APEX2 proximity labelling around SEC24A in human 293T cells with intact TECPR2

SEC24A is one of four human SEC24 paralogues, the cargo-binding subunits of the inner COPII coat that recognise export signals on proteins leaving the ER. APEX2-SEC24A was expressed in 293T cells with intact TECPR2. After a brief biotin-phenol and hydrogen peroxide pulse, biotinylated neighbours were enriched on streptavidin and compared with those from cells expressing APEX2 alone.

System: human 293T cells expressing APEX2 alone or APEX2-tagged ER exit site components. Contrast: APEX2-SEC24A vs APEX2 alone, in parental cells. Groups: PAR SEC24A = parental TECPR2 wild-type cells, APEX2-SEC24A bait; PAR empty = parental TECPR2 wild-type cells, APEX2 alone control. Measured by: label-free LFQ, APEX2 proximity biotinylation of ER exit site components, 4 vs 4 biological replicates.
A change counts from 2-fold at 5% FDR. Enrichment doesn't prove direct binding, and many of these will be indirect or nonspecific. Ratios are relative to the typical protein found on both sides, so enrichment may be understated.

Of 742 proteins compared, 213 were enriched.

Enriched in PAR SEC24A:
Protein transport protein Sec24A (SEC24A): 1900x, 4/4 agree, q=1e-06; Protein transport protein Sec23B (SEC23B): 490x, 4/4 agree, q=0.002; Microtubule-associated protein 1B (MAP1B): 97x, 4/4 agree, q=8e-08; SEC23-interacting protein (SEC23IP): 92x, 4/4 agree, q=6e-07; Protein transport protein Sec31A (SEC31A): 68x, 4/4 agree, q=0.0002; E3 SUMO-protein ligase RanBP2 (RANBP2): 55x, 4/4 agree, q=0.002; Transitional endoplasmic reticulum ATPase (VCP): 50x, 4/4 agree, q=4e-07; Ubiquitin carboxyl-terminal hydrolase 9X (USP9X): 38x, 4/4 agree, q=1e-07; Protein transport protein Sec24C (SEC24C): 36x, 4/4 agree, q=0.0004; Eukaryotic translation initiation factor 3 subunit A (EIF3A): 31x, 4/4 agree, q=4e-05; Cytoplasmic dynein 1 heavy chain 1 (DYNC1H1): 29x, 4/4 agree, q=4e-05; Alpha-actinin-4 (ACTN4): 23x, 4/4 agree, q=3e-05; Clathrin heavy chain 1 (CLTC): 22x, 4/4 agree, q=8e-08; Insulin receptor substrate 4 (IRS4): 22x, 4/4 agree, q=6e-06; Ubiquitin-associated protein 2-like (UBAP2L): 21x, 4/4 agree, q=2e-05; Extended synaptotagmin-1 (ESYT1): 20x, 4/4 agree, q=1e-05; Spectrin beta chain, non-erythrocytic 1 (SPTBN1): 20x, 4/4 agree, q=1e-07; Protein PRRC2C (PRRC2C): 19x, 4/4 agree, q=8e-08; Ataxin-2-like protein (ATXN2L): 18x, 4/4 agree, q=0.0007; Spectrin alpha chain, non-erythrocytic 1 (SPTAN1): 16x, 4/4 agree, q=8e-05; Eukaryotic translation initiation factor 3 subunit B (EIF3B): 15x, 4/4 agree, q=0.0004; Eukaryotic translation initiation factor 4 gamma 1 (EIF4G1): 15x, 4/4 agree, q=5e-06; Eukaryotic translation initiation factor 3 subunit C (EIF3C/EIF3CL): 15x, 4/4 agree, q=6e-06; Filamin-B (FLNB): 13x, 4/4 agree, q=7e-05; Src substrate cortactin (CTTN): 13x, 4/4 agree, q=0.003; Arginine--tRNA ligase, cytoplasmic (RARS1): 12x, 4/4 agree, q=1e-05.
Polyadenylate-binding protein 4 (PABPC4): 12x, 4/4 agree, q=0.0006; Peptidyl-prolyl cis-trans isomerase FKBP4 (FKBP4): 11x, 4/4 agree, q=3e-06; Multifunctional protein CAD (CAD): 11x, 4/4 agree, q=0.002; Profilin-1 (PFN1): 11x, 4/4 agree, q=0.0002; Ras GTPase-activating-like protein IQGAP1 (IQGAP1): 11x, 4/4 agree, q=0.01; Annexin A11 (ANXA11): 10x, 4/4 agree, q=2e-05; Caprin-1 (CAPRIN1): 9.7x, 4/4 agree, q=7e-05; Bifunctional glutamate/proline--tRNA ligase (EPRS1): 9.3x, 4/4 agree, q=7e-05; Telomere-associated protein RIF1 (RIF1): 8.6x, 4/4 agree, q=3e-06; Cytoskeleton-associated protein 5 (CKAP5): 8x, 4/4 agree, q=8e-05; Probable ATP-dependent RNA helicase DDX20 (DDX20): 8x, 4/4 agree, q=0.003; Coatomer subunit alpha (COPA): 7.7x, 4/4 agree, q=2e-05; Polyadenylate-binding protein 1 (PABPC1): 7.5x, 4/4 agree, q=0.0004; Kinesin-1 heavy chain (KIF5B): 7.3x, 4/4 agree, q=0.0001; Afadin (AFDN): 7.1x, 4/4 agree, q=5e-05; Glutamine--tRNA ligase (QARS1): 6.8x, 4/4 agree, q=0.008; Stalled ribosome sensor GCN1 (GCN1): 6.5x, 4/4 agree, q=2e-05; 26S proteasome regulatory subunit 6B (PSMC4): 6.5x, 4/4 agree, q=0.0002; Annexin A7 (ANXA7): 6.5x, 4/4 agree, q=2e-05; Filamin-A (FLNA): 6.4x, 4/4 agree, q=1e-05; Calnexin (CANX): 6.3x, 4/4 agree, q=0.0001; Kinectin (KTN1): 6.1x, 4/4 agree, q=1e-05; Importin-5 (IPO5): 5.9x, 4/4 agree, q=2e-05; Talin-1 (TLN1): 5.8x, 4/4 agree, q=2e-05; Elongation factor 1-delta (EEF1D): 5.7x, 4/4 agree, q=0.0002; Ras GTPase-activating protein-binding protein 1 (G3BP1): 5.7x, 4/4 agree, q=0.0004.
ATP-dependent RNA helicase DDX1 (DDX1): 5.6x, 4/4 agree, q=0.003; Leucine--tRNA ligase, cytoplasmic (LARS1): 5.2x, 4/4 agree, q=4e-05; Midasin (MDN1): 5.1x, 4/4 agree, q=0.0002; U5 small nuclear ribonucleoprotein 200 kDa helicase (SNRNP200): 5x, 4/4 agree, q=0.0001; E3 ubiquitin-protein ligase HUWE1 (HUWE1): 5x, 4/4 agree, q=0.0002; Actin, alpha skeletal muscle (ACTA1/ACTC1/ACTG2/…): 4.9x, 4/4 agree, q=0.0006; Heat shock cognate 71 kDa protein (HSPA8): 4.8x, 4/4 agree, q=6e-07; Isoleucine--tRNA ligase, cytoplasmic (IARS1): 4.7x, 4/4 agree, q=0.0001; 26S proteasome non-ATPase regulatory subunit 2 (PSMD2): 4.6x, 4/4 agree, q=0.003; Protein YIPF5 (YIPF5): 4.6x, 4/4 agree, q=0.0004; Fatty acid CoA ligase Acsl3 (ACSL3): 4.6x, 4/4 agree, q=0.02; Nuclear pore complex protein Nup155 (NUP155): 4.5x, 4/4 agree, q=0.02; Aminoacyl tRNA synthase complex-interacting multifunctional protein 1 (AIMP1): 4.5x, 4/4 agree, q=0.0003; Methionine--tRNA ligase, cytoplasmic (MARS1): 4.4x, 4/4 agree, q=0.001; Inosine-5'-monophosphate dehydrogenase 2 (IMPDH2): 4.4x, 4/4 agree, q=0.003; Nuclear pore complex protein Nup153 (NUP153): 4.3x, 4/4 agree, q=0.004; Four and a half LIM domains protein 1 (FHL1): 4.2x, 4/4 agree, q=0.02; Heat shock protein 105 kDa (HSPH1): 4.2x, 4/4 agree, q=0.02; Erythrocyte membrane protein band 4.1 like 3 (EPB41L3): 4.2x, 4/4 agree, q=0.0009; Aminoacyl tRNA synthase complex-interacting multifunctional protein 2 (AIMP2): 4.2x, 4/4 agree, q=8e-05; Heat shock 70 kDa protein 1B (HSPA1B/HSPA1A): 4.1x, 4/4 agree, q=1e-05; 116 kDa U5 small nuclear ribonucleoprotein component (EFTUD2): 3.9x, 4/4 agree, q=0.0004; Ran GTPase-activating protein 1 (RANGAP1): 3.9x, 4/4 agree, q=0.003; CCR4-NOT transcription complex subunit 1 (CNOT1): 3.8x, 4/4 agree, q=7e-05; Epiplakin (EPPK1): 3.7x, 4/4 agree, q=0.0007; SURP and G-patch domain-containing protein 2 (SUGP2): 3.6x, 4/4 agree, q=0.002.
YTH domain-containing family protein 2 (YTHDF2): 3.5x, 4/4 agree, q=0.001; Bifunctional phosphoribosylaminoimidazole carboxylase/phosphoribosylaminoimidazole succinocarboxamide synthetase (PAICS): 3.5x, 4/4 agree, q=0.002; Exportin-1 (XPO1): 3.5x, 4/4 agree, q=0.004; RNA-splicing ligase RtcB homolog (RTCB): 3.5x, 4/4 agree, q=0.001; Importin subunit alpha-1 (KPNA2): 3.4x, 4/4 agree, q=0.01; Transcription intermediary factor 1-beta (TRIM28): 3.4x, 4/4 agree, q=0.0002; Host cell factor 1 (HCFC1): 3.4x, 4/4 agree, q=0.005; DnaJ homolog subfamily A member 2 (DNAJA2): 3.3x, 4/4 agree, q=0.002; 26S proteasome regulatory subunit 7 (PSMC2): 3.3x, 4/4 agree, q=0.0003; Cold shock domain-containing protein E1 (CSDE1): 3.2x, 4/4 agree, q=0.03; Neuroblast differentiation-associated protein AHNAK (AHNAK): 3.2x, 4/4 agree, q=0.0005; Mediator of DNA damage checkpoint protein 1 (MDC1): 3.2x, 4/4 agree, q=0.004; Far upstream element-binding protein 3 (FUBP3): 3x, 4/4 agree, q=0.02; Dynein light chain 2, cytoplasmic (DYNLL2): 3x, 4/4 agree, q=0.0002; RuvB-like 1 (RUVBL1): 2.9x, 4/4 agree, q=0.0002; 14-3-3 protein zeta/delta (YWHAZ): 2.9x, 4/4 agree, q=6e-05; ATP-citrate synthase (ACLY): 2.9x, 4/4 agree, q=0.0001; Hepatocyte growth factor-regulated tyrosine kinase substrate (HGS): 2.9x, 4/4 agree, q=0.02; Pre-mRNA-processing-splicing factor 8 (PRPF8): 2.8x, 4/4 agree, q=0.004; Threonine--tRNA ligase 1, cytoplasmic (TARS1): 2.8x, 4/4 agree, q=0.003; Signal recognition particle receptor subunit beta (SRPRB): 2.7x, 4/4 agree, q=0.02; Alpha-taxilin (TXLNA): 2.7x, 4/4 agree, q=0.003; Coronin-1C (CORO1C): 2.7x, 4/4 agree, q=0.0007; Plastin-3 (PLS3): 2.6x, 4/4 agree, q=0.04; Serine/threonine-protein kinase PRP4 homolog (PRP4K): 2.6x, 4/4 agree, q=0.0008; DnaJ homolog subfamily A member 1 (DNAJA1): 2.6x, 4/4 agree, q=0.003.
Aspartate--tRNA ligase, cytoplasmic (DARS1): 2.6x, 4/4 agree, q=0.0003; Importin subunit beta-1 (KPNB1): 2.6x, 4/4 agree, q=0.0004; Sarcoplasmic/endoplasmic reticulum calcium ATPase 2 (ATP2A2): 2.5x, 4/4 agree, q=0.005; Protein arginine N-methyltransferase 1 (PRMT1): 2.5x, 4/4 agree, q=0.0008; Eukaryotic translation initiation factor 3 subunit G (EIF3G): 2.5x, 4/4 agree, q=0.0006; Vigilin (HDLBP): 2.5x, 4/4 agree, q=0.003; 14-3-3 protein epsilon (YWHAE): 2.5x, 4/4 agree, q=0.0001; Asparagine synthetase [glutamine-hydrolyzing] (ASNS): 2.4x, 4/4 agree, q=0.02; Zinc finger RNA-binding protein (ZFR): 2.4x, 4/4 agree, q=0.01; Staphylococcal nuclease domain-containing protein 1 (SND1): 2.4x, 4/4 agree, q=0.01; Valine--tRNA ligase (VARS1): 2.3x, 4/4 agree, q=0.02; Heterogeneous nuclear ribonucleoprotein Q (SYNCRIP): 2.3x, 4/4 agree, q=0.0004; Fatty acid synthase (FASN): 2.3x, 4/4 agree, q=0.002; Stress-induced-phosphoprotein 1 (STIP1): 2.3x, 4/4 agree, q=0.0003; Polyadenylate-binding protein-interacting protein 1 (PAIP1): 2.2x, 4/4 agree, q=0.03; Programmed cell death 6-interacting protein (PDCD6IP): 2.2x, 4/4 agree, q=0.004; Microtubule-associated protein 4 (MAP4): 2.2x, 4/4 agree, q=7e-05; DNA-dependent protein kinase catalytic subunit (PRKDC): 2.2x, 4/4 agree, q=0.02; 26S proteasome regulatory subunit 6A (PSMC3): 2.2x, 4/4 agree, q=0.003; 5'-3' exoribonuclease 2 (XRN2): 2.2x, 4/4 agree, q=0.01; ATP synthase F(1) complex subunit beta, mitochondrial (ATP5F1B): 2.2x, 4/4 agree, q=0.01; Cytoskeleton-associated protein 2 (CKAP2): 2.2x, 4/4 agree, q=0.003; Surfeit locus protein 4 (SURF4): 2.2x, 4/4 agree, q=0.04; Heat shock protein HSP 90-alpha (HSP90AA1): 2.2x, 4/4 agree, q=0.009; Very-long-chain enoyl-CoA reductase (TECR): 2.1x, 4/4 agree, q=0.003; Proliferation marker protein Ki-67 (MKI67): 2.1x, 4/4 agree, q=0.0003.
ADP-ribosylation factor 1 (ARF1/ARF3): 2.1x, 4/4 agree, q=0.01; ATP-dependent 6-phosphofructokinase, platelet type (PFKP): 2x, 4/4 agree, q=0.03; Large ribosomal subunit protein uL1 (RPL10A): 2x, 4/4 agree, q=0.009.

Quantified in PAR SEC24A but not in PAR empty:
Heat shock 70 kDa protein 6 (HSPA6): 4/4 replicates; A-kinase anchor protein 12 (AKAP12): 4/4 replicates; A-kinase anchor protein 17A (AKAP17A): 4/4 replicates; Tight junction protein 1 (TJP1): 4/4 replicates; Centrosomal protein of 170 kDa (CEP170): 4/4 replicates; Tight junction protein 2 (TJP2): 4/4 replicates; Microtubule actin crosslinking factor 1 (MACF1): 4/4 replicates; C-Jun-amino-terminal kinase-interacting protein 4 (SPAG9): 4/4 replicates.
Gem-associated protein 5 (GEMIN5): 4/4 replicates; Gem-associated protein 4 (GEMIN4): 4/4 replicates; Dual E2 ubiquitin-conjugating enzyme/E3 ubiquitin-protein ligase BIRC6 (BIRC6): 4/4 replicates; Kinesin-like protein KIF11 (KIF11): 4/4 replicates; Rab GTPase-binding effector protein 1 (RABEP1): 4/4 replicates; LIM and SH3 domain protein 1 (LASP1): 4/4 replicates; Sorcin (SRI): 4/4 replicates; Eukaryotic translation initiation factor 4B (EIF4B): 4/4 replicates.
Serine/threonine-protein kinase WNK1 (WNK1): 4/4 replicates; Protein diaphanous homolog 1 (DIAPH1): 4/4 replicates; GTPase-activating protein and VPS9 domain-containing protein 1 (GAPVD1): 4/4 replicates; Tubulin beta-8 chain (TUBB8): 4/4 replicates; A-kinase anchor protein 13 (AKAP13): 4/4 replicates; A-kinase anchor protein 1, mitochondrial (AKAP1): 4/4 replicates; PHD finger protein 3 (PHF3): 4/4 replicates; Signal transducing adapter molecule 1 (STAM): 4/4 replicates.
Ataxin-2 (ATXN2): 4/4 replicates; E3 ubiquitin-protein ligase UBR4 (UBR4): 4/4 replicates; Elongation factor 1-beta (EEF1B2): 4/4 replicates; Reticulon-1 (RTN1): 4/4 replicates; Leucine-rich repeat flightless-interacting protein 1 (LRRFIP1): 4/4 replicates; Protein PRRC2B (PRRC2B): 4/4 replicates; Myosin phosphatase Rho-interacting protein (MPRIP): 4/4 replicates; ARF GTPase-activating protein GIT1 (GIT1): 4/4 replicates.
Microtubule-associated protein RP/EB family member 1 (MAPRE1): 4/4 replicates; DNA-directed RNA polymerase II subunit RPB1 (POLR2A): 4/4 replicates; Constitutive coactivator of PPAR-gamma-like protein 1 (FAM120A): 4/4 replicates; Survival motor neuron protein (SMN1): 4/4 replicates; Ras GTPase-activating protein-binding protein 2 (G3BP2): 4/4 replicates; Double-stranded RNA-binding protein Staufen homolog 1 (STAU1): 4/4 replicates; Programmed cell death protein 6 (PDCD6): 4/4 replicates; Elongation factor 1-alpha 2 (EEF1A2): 4/4 replicates.
Ezrin (EZR): 4/4 replicates; Catenin beta-1 (CTNNB1): 4/4 replicates; La-related protein 4 (LARP4): 4/4 replicates; Adenylyl cyclase-associated protein 1 (CAP1): 4/4 replicates; Activating signal cointegrator 1 complex subunit 3 (ASCC3): 4/4 replicates; UDP-N-acetylglucosamine--peptide N-acetylglucosaminyltransferase 110 kDa subunit (OGT): 4/4 replicates; Programmed cell death protein 5 (PDCD5): 4/4 replicates; GRB10-interacting GYF protein 2 (GIGYF2): 4/4 replicates.
Condensin complex subunit 1 (NCAPD2): 4/4 replicates; Nucleosome assembly protein 1-like 1 (NAP1L1): 4/4 replicates; Rho-associated protein kinase 2 (ROCK2): 4/4 replicates; 26S proteasome regulatory subunit 4 (PSMC1): 4/4 replicates; YTH domain-containing family protein 1 (YTHDF1): 4/4 replicates; Utrophin (UTRN): 4/4 replicates; N-alpha-acetyltransferase 15, NatA auxiliary subunit (NAA15): 4/4 replicates; Ankyrin repeat and KH domain-containing protein 1 (ANKHD1): 4/4 replicates.
Pumilio homolog 1 (PUM1): 4/4 replicates; Small ubiquitin-related modifier 1 (SUMO1): 4/4 replicates; Golgin subfamily A member 3 (GOLGA3): 4/4 replicates; DNA-directed RNA polymerase II subunit RPB2 (POLR2B): 4/4 replicates; Ribosomal biogenesis protein LAS1L (LAS1L): 4/4 replicates; PDZ and LIM domain protein 1 (PDLIM1): 4/4 replicates; Protein SEC13 homolog (SEC13): 4/4 replicates; Translationally-controlled tumor protein (TPT1): 4/4 replicates.
Dihydropyrimidinase-related protein 2 (DPYSL2): 4/4 replicates; Importin-4 (IPO4): 4/4 replicates; Protein PRRC1 (PRRC1): 4/4 replicates; Kinesin light chain 1 (KLC1): 4/4 replicates; Sorting nexin-9 (SNX9): 4/4 replicates; Exportin-5 (XPO5): 4/4 replicates; Desmoglein-2 (DSG2): 4/4 replicates; Protein ZNRD2 (ZNRD2): 4/4 replicates.
Clathrin light chain A (CLTA): 4/4 replicates; Alpha-actinin-1 (ACTN1): 4/4 replicates; Ubiquitin-associated protein 2 (UBAP2): 4/4 replicates; Lipopolysaccharide-responsive and beige-like anchor protein (LRBA): 4/4 replicates; Death-inducer obliterator 1 (DIDO1): 4/4 replicates; Shootin-1 (SHTN1): 4/4 replicates; Melanoma inhibitory activity protein 2 (MIA2): 4/4 replicates; Calpastatin (CAST): 4/4 replicates.

After the overexpressed bait, its direct partner SEC23B is the most enriched protein. SEC23IP, SEC31A and SEC24C are also strongly enriched, giving a clear COPII core. Chaperones such as HSPA8, FKBP4 and DNAJA1 are also present, alongside broadly labelled cytoskeletal and translation proteins.